Tyr-Asn

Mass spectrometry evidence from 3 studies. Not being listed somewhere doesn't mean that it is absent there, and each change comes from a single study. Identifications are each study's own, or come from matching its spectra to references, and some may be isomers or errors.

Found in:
- cultured cells (Eggerthella lenta) [1 study]
- cultured cells (Fusobacterium nucleatum) [1 study]
- jejunum lumen (Homo sapiens) [1 study]
- intestinal lumen (Homo sapiens) [1 study]
- stool (Homo sapiens) [1 study]